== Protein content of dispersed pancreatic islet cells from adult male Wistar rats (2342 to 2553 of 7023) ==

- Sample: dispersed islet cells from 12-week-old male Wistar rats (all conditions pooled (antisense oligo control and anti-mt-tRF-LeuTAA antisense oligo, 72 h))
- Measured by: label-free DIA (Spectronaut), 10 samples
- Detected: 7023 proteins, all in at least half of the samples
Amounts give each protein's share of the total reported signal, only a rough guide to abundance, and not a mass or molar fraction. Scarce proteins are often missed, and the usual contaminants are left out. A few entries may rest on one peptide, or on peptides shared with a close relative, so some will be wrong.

- Eipr1 [Q5PPK9] — 49 ppm
- Mrpl13 [Q5XFW4] — 49 ppm
- Pla2g15 [Q675A5] — 49 ppm
- Wdr37 [D3ZQ02] — 49 ppm
- Pgap1 [Q765A7] — 49 ppm
- Otulin [B0BMY6] — 49 ppm
- Poglut1 [G3V9D0] — 49 ppm
- Vps18 [B5DFJ4] — 49 ppm
- Clptm1l [D4A416] — 49 ppm
- Tmed2 [Q63524] — 49 ppm
- Acadsb [P70584] — 49 ppm
- Tap1 [P36370] — 49 ppm
- Sfxn3 [Q9JHY2] — 49 ppm
- Pofut2 [D3ZUN5] — 49 ppm
- Ldhd [A0A0G2K1W9] — 49 ppm
- Carmil1 [A0A0G2JXG7] — 49 ppm
- Ppp2r5c [D4A1A5] — 49 ppm
- Abcc4 [F1M3J4] — 49 ppm
- Snap29 [Q9JI56] — 49 ppm
- Ano6 [A0A0G2K1M7] — 49 ppm
- Igf1r [P24062] — 49 ppm
- Tor1aip2 [Q6P752] — 49 ppm
- Ncbp1 [Q56A27] — 49 ppm
- Nfkb1 [Q63369] — 49 ppm
- Ppp5c [P53042] — 49 ppm
- Dmxl2 [F1M3W5] — 48 ppm
- Rer1 [Q498C8] — 48 ppm
- Paox [D3Z8W0] — 48 ppm
- Tfrc [Q99376] — 48 ppm
- Hmgb2 [P52925] — 48 ppm
- Cc2d1b [Q5FVK6] — 48 ppm
- C1galt1 [Q9JJ05] — 48 ppm
- Map3k15 [F1LUY7] — 48 ppm
- Mavs [Q66HG9] — 48 ppm
- Igfals [P35859] — 48 ppm
- Nop2 [D4ACW1] — 48 ppm
- Ca2 [P27139] — 48 ppm
- Rab22a [B0BN19] — 48 ppm
- Rpl22l1 [D3ZSF9] — 48 ppm
- Mrps23 [D3ZIN7] — 48 ppm
- Naa25 [A0A0G2K9Q3] — 48 ppm
- Upf2 [D3ZT03] — 48 ppm
- Clvs1 [F1LRF3] — 48 ppm
- Gbe1 [A0A096MJY6] — 48 ppm
- Lsm3 [D4A7U6] — 48 ppm
- Abcf3 [Q66H39] — 48 ppm
- LOC103690070 [G3V9K3] — 48 ppm
- Csnk2b [P67874] — 48 ppm
- Spryd7 [Q5M7T2] — 48 ppm
- Ankrd17 [A0A0G2JVW3] — 48 ppm
- Pnpla8 [D3ZRC4] — 48 ppm
- Efcab14 [D3ZTM7] — 47 ppm
- Srp19 [B2RZ66] — 47 ppm
- Gtpbp1 [D2XV59] — 47 ppm
- Plp2 [Q6P742] — 47 ppm
- Snrnp40 [D4A944] — 47 ppm
- Zadh2 [D4A264] — 47 ppm
- Cyb5r1 [Q5EB81] — 47 ppm
- Calb1 [P07171] — 47 ppm
- Thbs1 [M0R979] — 47 ppm
- Atg3 [Q6AZ50] — 47 ppm
- Phf5a [P83871] — 47 ppm
- Bag5 [Q5QJC9] — 47 ppm
- Strbp [A0A0G2K3L7] — 47 ppm
- Irgq [A0A0G2K1U9] — 47 ppm
- Mtfr1l [Q5XII9] — 47 ppm
- Actl6a [Q4KM87] — 47 ppm
- Slc35g2 [Q5M7A3] — 47 ppm
- Vgf [P20156] — 47 ppm
- Jpt2 [Q5BK20] — 47 ppm
- Psmd14 [Q4V8E2] — 47 ppm
- Emc7 [D3ZQL1] — 47 ppm
- Rheb [Q62639] — 47 ppm
- Isg15 [D4A3X3] — 47 ppm
- Tmem165 [Q4V899] — 47 ppm
- Dip2b [A0A0G2JY22] — 47 ppm
- Enpep [P50123] — 47 ppm
- Dnajc7 [A0A0G2K435] — 47 ppm
- Ptma [P06302] — 47 ppm
- Lamc2 [F1LRH4] — 47 ppm
- Otud4 [F1M7Q7] — 47 ppm
- Ddx18 [Q5XHY0] — 47 ppm
- Usp39 [B2GV41] — 47 ppm
- Fip1l1 [Q5U317] — 47 ppm
- Pacs1 [O88588] — 47 ppm
- Tubg1 [P83888] — 47 ppm
- Enoph1 [Q5PPH0] — 46 ppm
- Sncb [Q63754] — 46 ppm
- LOC100294508 [F1M4J1] — 46 ppm
- Ppm1h [Q5M821] — 46 ppm
- Pkn1 [Q63433] — 46 ppm
- Lratd2 [D3ZV96] — 46 ppm
- Cul4a [B2RYJ3] — 46 ppm
- Tapbpl [D4A6L1] — 46 ppm
- Card19 [A0A0G2K7J6] — 46 ppm
- Fto [Q2A121] — 46 ppm
- Camk2g [P11730] — 46 ppm
- Naa10 [D3ZUQ2] — 46 ppm
- Arl1 [P61212] — 46 ppm
- Tfip11 [Q5U2Y6] — 46 ppm
- Fhl2 [O35115] — 46 ppm
- Tsnax [Q9JHB5] — 46 ppm
- Cuta [Q6MGD0] — 46 ppm
- Plcb4 [Q9QW07] — 46 ppm
- Ctnnbl1 [Q4V8K2] — 46 ppm
- D2hgdh [P84850] — 46 ppm
- Brd4 [A0A0G2JYV0] — 46 ppm
- Clasp2 [Q99JD4] — 46 ppm
- Eef1a2 [P62632] — 46 ppm
- Vmac [Q6QZQ4] — 46 ppm
- Sgsm1 [D3ZAS2] — 46 ppm
- Eif2b2 [F7EVX2] — 45 ppm
- Tmem65 [F1LQZ0] — 45 ppm
- Sec62 [Q7TP42] — 45 ppm
- Mapt [F1LST4] — 45 ppm
- Chp1 [P61023] — 45 ppm
- Usp13 [D3ZDI9] — 45 ppm
- Itpr2 [P29995] — 45 ppm
- Etl4 [M0R5H1] — 45 ppm
- Rnaset2 [D3ZCH6] — 45 ppm
- Ppp4r2 [D4A8H5] — 45 ppm
- Mrps22 [Q0D2L2] — 45 ppm
- Ssu72 [Q4KLK9] — 45 ppm
- Marcks [P30009] — 45 ppm
- P4ha2 [D3ZGT6] — 45 ppm
- Rai14 [Q5U312] — 45 ppm
- Rwdd4 [Q569B7] — 45 ppm
- Stub1 [A6HD62] — 45 ppm
- Mrps36 [M0R776] — 45 ppm
- Ythdf3 [D3ZIY3] — 45 ppm
- Nup54 [P70582] — 45 ppm
- Cpt1a [P32198] — 45 ppm
- Fam169a [D3ZKX8] — 44 ppm
- Tbc1d9b [F1LRL4] — 44 ppm
- Lrrfip2 [Q4V7E8] — 44 ppm
- Atp5mg [Q6PDU7] — 44 ppm
- Parp3 [Q5U2U3] — 44 ppm
- Mapk14 [G3V617] — 44 ppm
- Rtn4ip1 [B2GUZ6] — 44 ppm
- Scyl2 [A0A0G2JVC2] — 44 ppm
- Dcaf8 [Q5U2M6] — 44 ppm
- Trappc11 [A0A0G2K1K5] — 44 ppm
- Nes [P21263] — 44 ppm
- Postn [A0A097BW25] — 44 ppm
- Polr2c [Q5EB90] — 44 ppm
- Ago2 [Q9QZ81] — 44 ppm
- Ptpn2 [P35233] — 44 ppm
- Tex264 [Q5XIF0] — 44 ppm
- Cep170 [A0A0G2K315] — 44 ppm
- Strip1 [G3V8E2] — 44 ppm
- Mfsd10 [D3ZD83] — 44 ppm
- Brcc3 [B2RYM5] — 44 ppm
- Nxf1 [F1MA52] — 44 ppm
- Cox6a1 [P10818] — 44 ppm
- Tmem87a [D4A017] — 44 ppm
- Sh3glb2 [A0A0G2K9P4] — 44 ppm
- Vipas39 [Q5PQN6] — 44 ppm
- Odr4 [D3ZV63] — 44 ppm
- Aqr [A3KNA0] — 44 ppm
- Prkacb [P68182] — 44 ppm
- Elavl4 [O09032] — 43 ppm
- Cul2 [A0A0G2K761] — 43 ppm
- Rbm17 [Q6AY02] — 43 ppm
- Dpy30 [G3V946] — 43 ppm
- Cnn2 [D3ZRX9] — 43 ppm
- Rnf20 [D3ZYQ9] — 43 ppm
- Pnpt1 [G3V6G7] — 43 ppm
- Maged1 [Q9ES73] — 43 ppm
- A0A096MJR6 — 43 ppm
- Kpna2 [Q6P6T9] — 43 ppm
- Hs2st1 [G3V7N0] — 43 ppm
- Akr1e2 [Q5U1Y4] — 43 ppm
- Mvd [Q62967] — 43 ppm
- Rae1 [Q3SWS8] — 43 ppm
- Bud31 [O70454] — 43 ppm
- Cyp51a1 [Q64654] — 43 ppm
- Kdm5c [A0A0G2K897] — 43 ppm
- Syt1 [P21707] — 43 ppm
- Ist1 [Q568Z6] — 43 ppm
- Slc25a10 [O89035] — 43 ppm
- Pkn2 [F1LPA4] — 43 ppm
- Pxn [Q66H76] — 43 ppm
- Macrod1 [Q8K4G6] — 43 ppm
- Syt13 [Q925B5] — 43 ppm
- Ube4b [F1M8V2] — 43 ppm
- Mob4 [Q9QYW3] — 43 ppm
- Cnpy4 [B1WC84] — 43 ppm
- Parp9 [A1A5Q1] — 43 ppm
- Hbs1l [Q6AXM7] — 43 ppm
- Pcolce [O08628] — 43 ppm
- Srsf11 [A0A0G2QC38] — 43 ppm
- Cdk18 [O35832] — 43 ppm
- Appl2 [B4F779] — 43 ppm
- Arih1 [D3ZXL1] — 43 ppm
- Dhtkd1 [Q4KLP0] — 43 ppm
- Acad8 [M0RDK9] — 43 ppm
- Acyp2 [P35745] — 42 ppm
- Pkp2 [F1M7L9] — 42 ppm
- Lyrm4 [D3ZYM7] — 42 ppm
- Rbm26 [D3ZRG7] — 42 ppm
- Lsm4 [D4A2C6] — 42 ppm
- Ergic2 [A0A0G2JYN4] — 42 ppm
- Golga1 [D4A6K4] — 42 ppm
- Usp4 [B2GUZ1] — 42 ppm
- Tmf1 [A0A0G2JZ48] — 42 ppm
- Dohh [Q5PPJ4] — 42 ppm
- Cmc1 [D3ZTN2] — 42 ppm
- Gga1 [Q5FVF3] — 42 ppm
- Npm3 [D3ZYK9] — 42 ppm
- Eif3m [D3ZAZ0] — 42 ppm
- Ik [Q66HG8] — 42 ppm
- Pes1 [Q3B8N8] — 42 ppm